Immunoglobulin superfamily member 11 (Igsf11) in Mus musculus

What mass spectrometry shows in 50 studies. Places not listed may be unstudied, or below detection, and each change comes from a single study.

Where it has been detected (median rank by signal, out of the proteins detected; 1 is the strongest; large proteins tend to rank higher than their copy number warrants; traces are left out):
• Hepa 1-6 cells	#2500 of 7800 (1 study)
• retina	#2600 of 6700 (4 studies, 2200 to 3800)
• ovary	#2900 of 6900 (2 studies, 2500 to 3400)
• nucleus accumbens	#2800 of 5400 (1 study)
• hippocampus	#3100 of 6300 (8 studies, middle half 2900 to 3400)
• kidney tubules	#3500 of 6100 (2 studies, 3200 to 3900)
• cortex	#3700 of 6700 (1 study)
• astrocytes	#3700 of 6200 (1 study)
• striatum	#4000 of 7200 (2 studies, 3900 to 4100)
• cerebellum	#4100 of 6700 (4 studies, 1500 to 4800)
• spinal cord stem cell cultures	#4500 of 7700 (1 study)
• brain	#4500 of 7400 (9 studies, middle half 3400 to 5000)
• mini-oocytes	#4100 of 6000 (1 study)
• hypothalamus	#4600 of 7100 (2 studies, 4500 to 4700)
• liver	#4500 of 6500 (3 studies, 4000 to 6200)
• thalamus	#5400 of 8800 (1 study)
• testis	#5400 of 8400 (1 study)
• kidney	#5500 of 8600 (2 studies, 4300 to 6700)
• MIN6 cells	#5600 of 8300 (1 study)
• hepatoma cells	#6000 of 8600 (1 study)

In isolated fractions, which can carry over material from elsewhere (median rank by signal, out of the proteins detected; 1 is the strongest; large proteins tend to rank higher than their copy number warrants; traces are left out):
• striatum, synaptic membranes	#560 of 2400 (1 study)

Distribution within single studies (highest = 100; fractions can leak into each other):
• dorsal spinal cord 100, dorsal root ganglion 34

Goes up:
• liver of mice | CDAHFD vs regular chow | 1.6-fold (n=6)
• oocytes isolated from mouse ovaries | postnatal day 5 vs day 2 | quantified only in P5 (n=6)
• oocytes isolated from mouse ovaries | postnatal day 15 vs day 10 | 4.1-fold (n=6)

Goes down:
• oocyte-like cells (mini-oocytes) induced in culture from mouse embryonic stem cells vs fully grown oocytes collected from ovaries of mice | 8F mini-oocytes (day 21) vs in vivo fully grown oocytes | 2.3-fold (n=3)

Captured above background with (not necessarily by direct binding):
• streptavidin pull-downs of biotinylated proteins from cortex of adult mice with astrocyte-specific AAV expression | astrocyte TurboID pull-down vs tdTomato control pull-down, both PBS-injected | quantified only in TurboID PBS (n=3)
• streptavidin pull-downs of biotinylated proteins from cortex of adult mice with astrocyte-specific AAV expression | astrocyte TurboID pull-down vs tdTomato control pull-down, both LPS-injected | quantified only in TurboID LPS (n=3)
• biotinylated proteins captured from hippocampal CA1 pyramidal neurons of mice | PSD95 intrabody-TurboID vs control TurboID, wild-type mice, 1 month | 3.7-fold (n=4)
• biotinylated proteins captured from hippocampal CA1 pyramidal neurons of mice | PSD95 intrabody-TurboID vs control TurboID, AppNL-G-F mice, 1 month | 3.2-fold (n=4)
• biotinylated proteins captured from hippocampal CA1 pyramidal neurons of mice | PSD95 intrabody-TurboID vs control TurboID, AppNL-G-F mice, 6 months | 3.1-fold (n=4)
• biotinylated proteins captured from hippocampal CA1 of mice | PSD95-TurboID in stratum oriens vs control TurboID | 3.2-fold (n=4); this study has 2 more such comparisons

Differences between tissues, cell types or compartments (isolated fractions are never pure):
• Mus musculus | dorsal spinal cord vs dorsal root ganglia | 3-fold higher (n=6)

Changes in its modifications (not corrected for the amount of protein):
• Y317 phosphotyrosine (P0C673): mouse NMuMG mammary epithelial cells stably expressing the indicated construct | Fgfr2 lacking exon 18 vs full-length Fgfr2 | 3.1-fold lower (n=3)
• Y321 phosphotyrosine (P0C673): mouse NMuMG mammary epithelial cells stably expressing the indicated construct | Fgfr2 lacking exon 18 vs full-length Fgfr2 | 1.9-fold lower (n=3)
• Y355 phosphotyrosine (P0C673): mouse NMuMG mammary epithelial cells stably expressing the indicated construct | Fgfr2 lacking exon 18 vs full-length Fgfr2 | 2.9-fold lower (n=3)